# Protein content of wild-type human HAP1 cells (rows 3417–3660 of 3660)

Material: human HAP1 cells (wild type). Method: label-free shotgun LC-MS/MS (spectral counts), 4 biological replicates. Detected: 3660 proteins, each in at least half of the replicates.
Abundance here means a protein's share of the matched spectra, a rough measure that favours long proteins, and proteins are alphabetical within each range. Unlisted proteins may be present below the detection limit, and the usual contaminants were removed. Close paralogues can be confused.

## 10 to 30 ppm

| gene | name |
| --- | --- |
| ABCD1 | ATP-binding cassette sub-family D member 1 |
| ABHD11 | sn-1-specific diacylglycerol lipase ABHD11 |
| ACADVL | Very long-chain specific acyl-CoA dehydrogenase, mitochondrial |
| ACSF3 | Malonate--CoA ligase ACSF3, mitochondrial |
| AGFG1 | Arf-GAP domain and FG repeat-containing protein 1 |
| AKT1S1 | Proline-rich AKT1 substrate 1 |
| ALG1 | Chitobiosyldiphosphodolichol beta-mannosyltransferase |
| AMOT | Angiomotin |
| ANK3 | Ankyrin-3 |
| ANKHD1 | Ankyrin repeat and KH domain-containing protein 1 |
| APIP | Methylthioribulose-1-phosphate dehydratase |
| ARAF | Serine/threonine-protein kinase A-Raf |
| ARHGEF7 | Rho guanine nucleotide exchange factor 7 |
| ARVCF | Splicing regulator ARVCF |
| ASMTL | Probable bifunctional dTTP/UTP pyrophosphatase/methyltransferase protein |
| ASPSCR1 | Tether containing UBX domain for GLUT4 |
| ASRGL1 | Isoaspartyl peptidase/L-asparaginase |
| ATAD5 | ATPase family AAA domain-containing protein 5 |
| ATG3 | Ubiquitin-like-conjugating enzyme ATG3 |
| ATP12A | Potassium-transporting ATPase alpha chain 2 |
| ATP6V1D | V-type proton ATPase subunit D |
| ATP6V1F | V-type proton ATPase subunit F |
| B3GAT3 | Galactosylgalactosylxylosylprotein 3-beta-glucuronosyltransferase 3 |
| BABAM2 | BRISC and BRCA1-A complex member 2 |
| BAG5 | BAG family molecular chaperone regulator 5 |
| BAIAP2L1 | BAR/IMD domain-containing adapter protein 2-like 1 |
| BAP1 | Ubiquitin carboxyl-terminal hydrolase BAP1 |
| BCL2L1 | Bcl-2-like protein 1 |
| BLOC1S2 | Biogenesis of lysosome-related organelles complex 1 subunit 2 |
| C19orf47 | Uncharacterized protein C19orf47 |
| CACUL1 | CDK2-associated and cullin domain-containing protein 1 |
| CASP7 | Caspase-7 |
| CAST | Calpastatin |
| CCDC59 | Thyroid transcription factor 1-associated protein 26 |
| CD44 | CD44 antigen |
| CDC16 | Cell division cycle protein 16 homolog |
| CENPB | Major centromere autoantigen B |
| CENPC | Centromere protein C |
| CEP164 | Centrosomal protein of 164 kDa |
| CEPT1 | Choline/ethanolaminephosphotransferase 1 |
| CHD6/CHD8 | Chromodomain-helicase-DNA-binding protein 6 |
| CHD7 | Chromodomain-helicase-DNA-binding protein 7 |
| CHMP5 | Charged multivesicular body protein 5 |
| CIAO1 | Probable cytosolic iron-sulfur protein assembly protein CIAO1 |
| CKAP2 | Cytoskeleton-associated protein 2 |
| CLASRP | CLK4-associating serine/arginine rich protein |
| CMAS | N-acylneuraminate cytidylyltransferase |
| COASY | Bifunctional coenzyme A synthase |
| COG1 | Conserved oligomeric Golgi complex subunit 1 |
| COX6C | Cytochrome c oxidase subunit 6C |
| CTDP1 | RNA polymerase II subunit A C-terminal domain phosphatase |
| CTPS2 | CTP synthase 2 |
| CXXC1 | CXXC-type zinc finger protein 1 |
| CYP2U1 | Cytochrome P450 2U1 |
| DDX28 | Probable ATP-dependent RNA helicase DDX28 |
| DNAJC2 | DnaJ homolog subfamily C member 2 |
| DPM3 | Dolichol-phosphate mannosyltransferase subunit 3 |
| DSN1 | Kinetochore-associated protein DSN1 homolog |
| DTNB/DTNA | Dystrobrevin beta |
| DUSP23 | Dual specificity protein phosphatase 23 |
| DVL2 | Segment polarity protein dishevelled homolog DVL-2 |
| DYM | Dymeclin |
| DYNC2H1 | Cytoplasmic dynein 2 heavy chain 1 |
| EFHD2 | EF-hand domain-containing protein D2 |
| EFR3A | Protein EFR3 homolog A |
| ELL | RNA polymerase II elongation factor ELL |
| EMC3 | ER membrane protein complex subunit 3 |
| EML4 | Echinoderm microtubule-associated protein-like 4 |
| ERCC2 | General transcription and DNA repair factor IIH helicase subunit XPD |
| ERG28 | Ergosterol biosynthetic protein 28 homolog |
| ERGIC2 | Endoplasmic reticulum-Golgi intermediate compartment protein 2 |
| ERLIN1 | Erlin-1 |
| EXOC4 | Exocyst complex component 4 |
| EYA3 | Protein phosphatase EYA3 |
| FANCG | Fanconi anemia group G protein |
| FARP2 | FERM, ARHGEF and pleckstrin domain-containing protein 2 |
| FCF1 | rRNA-processing protein FCF1 homolog |
| FDX1 | Adrenodoxin, mitochondrial |
| FERMT1 | Fermitin family homolog 1 |
| FRYL | Protein furry homolog-like |
| FUCA1 | Tissue alpha-L-fucosidase |
| GABPA | GA-binding protein alpha chain |
| GAPVD1 | GTPase-activating protein and VPS9 domain-containing protein 1 |
| GBA1 | Lysosomal acid glucosylceramidase |
| GPAA1 | GPI-anchor transamidase component GPAA1 |
| GPN1 | GPN-loop GTPase 1 |
| GRK2/GRK3 | Beta-adrenergic receptor kinase 1 |
| GRK5/GRK6 | G protein-coupled receptor kinase 5 |
| GSTA4 | Glutathione S-transferase A4 |
| GTF2A1 | Transcription initiation factor IIA subunit 1 |
| GTF2A2 | Transcription initiation factor IIA subunit 2 |
| GTPBP10 | GTP-binding protein 10 |
| H3-7 | Histone H3-7 |
| HAUS1 | HAUS augmin-like complex subunit 1 |
| HAUS4 | HAUS augmin-like complex subunit 4 |
| HOMER2 | Homer protein homolog 2 |
| HTD2 | Hydroxyacyl-thioester dehydratase type 2, mitochondrial |
| IER3IP1 | Immediate early response 3-interacting protein 1 |
| IFT25 | Intraflagellar transport protein 25 homolog |
| INIP | SOSS complex subunit C |
| INTS10 | Integrator complex subunit 10 |
| INTS5 | Integrator complex subunit 5 |
| IRGQ | Immunity-related GTPase family Q protein |
| JMJD6 | Bifunctional arginine demethylase and lysyl-hydroxylase JMJD6 |
| KCTD2/KCTD5 | BTB/POZ domain-containing protein KCTD2 |
| KDM5C/KDM5D | Lysine-specific demethylase 5C |
| KDSR | 3-ketodihydrosphingosine reductase |
| KIAA1671 | Uncharacterized protein KIAA1671 |
| KIF16B | Kinesin-like protein KIF16B |
| KIF1C/KIF1A | Kinesin-like protein KIF1C |
| KMT2D | Histone-lysine N-methyltransferase 2D |
| LEMD3 | Inner nuclear membrane protein Man1 |
| LLGL2 | LLGL scribble cell polarity complex component 2 |
| LRCH2 | Leucine-rich repeat and calponin homology domain-containing protein 2 |
| LRRC1 | Leucine-rich repeat-containing protein 1 |
| LRRC41 | Leucine-rich repeat-containing protein 41 |
| MAN2A1 | Alpha-mannosidase 2 |
| MAP7D1 | MAP7 domain-containing protein 1 |
| MED8 | Mediator of RNA polymerase II transcription subunit 8 |
| MELK | Maternal embryonic leucine zipper kinase |
| MFN2 | Mitofusin-2 |
| MIDEAS | Mitotic deacetylase-associated SANT domain protein |
| MIEN1 | Migration and invasion enhancer 1 |
| MMTAG2 | Multiple myeloma tumor-associated protein 2 |
| MPC1 | Mitochondrial pyruvate carrier 1 |
| MRPS21 | Small ribosomal subunit protein bS21m |
| MYH14 | Myosin-14 |
| NAA25 | N-alpha-acetyltransferase 25, NatB auxiliary subunit |
| NCAPH2 | Condensin-2 complex subunit H2 |
| NCOA6 | Nuclear receptor coactivator 6 |
| NDUFB1 | NADH dehydrogenase [ubiquinone] 1 beta subcomplex subunit 1 |
| NDUFB7 | NADH dehydrogenase [ubiquinone] 1 beta subcomplex subunit 7 |
| NEMF | Ribosome quality control complex subunit NEMF |
| NEU1 | Sialidase-1 |
| NGLY1 | Peptide-N(4)-(N-acetyl-beta-glucosaminyl)asparagine amidase |
| NPC1 | NPC intracellular cholesterol transporter 1 |
| NSMCE1 | Non-structural maintenance of chromosomes element 1 homolog |
| NUBP1 | Cytosolic Fe-S cluster assembly factor NUBP1 |
| NUDT16L1 | Tudor-interacting repair regulator protein |
| OSBPL9 | Oxysterol-binding protein-related protein 9 |
| OVCA2 | Esterase OVCA2 |
| PARP16 | Protein mono-ADP-ribosyltransferase PARP16 |
| PC | Pyruvate carboxylase, mitochondrial |
| PCF11 | Pre-mRNA cleavage complex 2 protein Pcf11 |
| PCYT1A/PCYT1B | Choline-phosphate cytidylyltransferase A |
| PDCD2L | Programmed cell death protein 2-like |
| PDF | Peptide deformylase, mitochondrial |
| PDP1 | [Pyruvate dehydrogenase [acetyl-transferring]]-phosphatase 1, mitochondrial |
| PEA15 | Astrocytic phosphoprotein PEA-15 |
| PEX16 | Peroxisomal membrane protein PEX16 |
| PGM3 | Phosphoacetylglucosamine mutase |
| PHF10 | PHD finger protein 10 |
| PHKB | Phosphorylase b kinase regulatory subunit beta |
| PIAS4 | E3 SUMO-protein ligase PIAS4 |
| PINX1 | PIN2/TERF1-interacting telomerase inhibitor 1 |
| PKMYT1 | Membrane-associated tyrosine- and threonine-specific cdc2-inhibitory kinase |
| PKN2 | Serine/threonine-protein kinase N2 |
| PLGRKT | Plasminogen receptor (KT) |
| PLPBP | Pyridoxal phosphate homeostasis protein |
| PLTP | Phospholipid transfer protein |
| PMM2 | Phosphomannomutase 2 |
| PNKP | Bifunctional polynucleotide phosphatase/kinase |
| PNPLA6 | Patatin-like phospholipase domain-containing protein 6 |
| POGLUT2 | Protein O-glucosyltransferase 2 |
| POLR3B | DNA-directed RNA polymerase III subunit RPC2 |
| POU2F2/POU2F3 | POU domain, class 2, transcription factor 2 |
| PPM1B/PPM1A | Protein phosphatase 1B |
| PPP1R9A | Neurabin-1 |
| PPP3CB/PPP3CA | Serine/threonine-protein phosphatase 2B catalytic subunit beta isoform |
| PRPF38B | Pre-mRNA-splicing factor 38B |
| PTGR1 | Prostaglandin reductase 1 |
| PTP4A1 | Protein tyrosine phosphatase type IVA 1 |
| PTPN12 | Tyrosine-protein phosphatase non-receptor type 12 |
| PTPRG | Receptor-type tyrosine-protein phosphatase gamma |
| PUM1 | Pumilio homolog 1 |
| PYURF | Protein preY, mitochondrial |
| RAB11FIP1/RAB11FIP2 | Rab11 family-interacting protein 1 |
| RABL3 | Rab-like protein 3 |
| RBPMS2 | RNA-binding protein with multiple splicing 2 |
| RFT1 | Man(5)GlcNAc(2)-PP-dolichol translocation protein RFT1 |
| RGPD3/RGPD4 | RanBP2-like and GRIP domain-containing protein 3 |
| RGS10 | Regulator of G-protein signaling 10 |
| RILPL1 | RILP-like protein 1 |
| RLIG1 | RNA ligase 1 |
| RNASEH2A | Ribonuclease H2 subunit A |
| RNF114 | E3 ubiquitin-protein ligase RNF114 |
| RPF1 | Ribosome production factor 1 |
| RSBN1L | Lysine-specific demethylase RSBN1L |
| RTCA | RNA 3'-terminal phosphate cyclase |
| RXRA/RXRB/RXRG | Retinoic acid receptor RXR-alpha |
| RYBP | RING1 and YY1-binding protein |
| SAP130 | Histone deacetylase complex subunit SAP130 |
| SDC2 | Syndecan-2 |
| SEC16A | Protein transport protein Sec16A |
| SEC62 | Translocation protein SEC62 |
| SELENOK | Selenoprotein K |
| SERPINB1 | Leukocyte elastase inhibitor |
| SGPL1 | Sphingosine-1-phosphate lyase 1 |
| SIAE | Sialate O-acetylesterase |
| SLC25A16 | Solute carrier family 25 member 16 |
| SLC25A17 | Peroxisomal membrane protein PMP34 |
| SLC4A2 | Anion exchange protein 2 |
| SMAD4 | Mothers against decapentaplegic homolog 4 |
| SMG1 | Serine/threonine-protein kinase SMG1 |
| SMYD5 | Protein-lysine N-trimethyltransferase SMYD5 |
| SNX1 | Sorting nexin-1 |
| SPG7 | Mitochondrial inner membrane m-AAA protease component paraplegin |
| SRC | Proto-oncogene tyrosine-protein kinase Src |
| SRPK2 | SRSF protein kinase 2 |
| SSR3 | Translocon-associated protein subunit gamma |
| STARD9 | StAR-related lipid transfer protein 9 |
| STEEP1 | STING ER exit protein |
| SUOX | Sulfite oxidase, mitochondrial |
| SURF1 | Surfeit locus protein 1 |
| TBC1D4 | TBC1 domain family member 4 |
| TBC1D5 | TBC1 domain family member 5 |
| TFIP11 | Tuftelin-interacting protein 11 |
| THADA | tRNA (32-2'-O)-methyltransferase regulator THADA |
| THUMPD3 | tRNA (guanine(6)-N(2))-methyltransferase THUMP3 |
| TMEM245 | Transmembrane protein 245 |
| TMTC3 | Protein O-mannosyl-transferase TMTC3 |
| TMUB1 | Transmembrane and ubiquitin-like domain-containing protein 1 |
| TOPBP1 | DNA topoisomerase 2-binding protein 1 |
| TOR3A | Torsin-3A |
| TRAPPC11 | Trafficking protein particle complex subunit 11 |
| TRAPPC3 | Trafficking protein particle complex subunit 3 |
| TRAPPC5 | Trafficking protein particle complex subunit 5 |
| TRUB1 | Pseudouridylate synthase TRUB1 |
| TSG101 | Tumor susceptibility gene 101 protein |
| TTC19 | Tetratricopeptide repeat protein 19, mitochondrial |
| TUBGCP2 | Gamma-tubulin complex component 2 |
| UBA5 | Ubiquitin-like modifier-activating enzyme 5 |
| UBFD1 | Ubiquitin domain-containing protein UBFD1 |
| USP28 | Ubiquitin carboxyl-terminal hydrolase 28 |
| VMA22 | Vacuolar ATPase assembly protein VMA22 |
| VPS26B | Vacuolar protein sorting-associated protein 26B |
| VPS53 | Vacuolar protein sorting-associated protein 53 homolog |
| WDR26 | WD repeat-containing protein 26 |
| WDR44 | WD repeat-containing protein 44 |
| WDR89 | WD repeat-containing protein 89 |
| ZFHX3 | Zinc finger homeobox protein 3 |
| ZMAT2 | Zinc finger matrin-type protein 2 |
| ZNF106 | Zinc finger protein 106 |
| ZNF330 | Zinc finger protein 330 |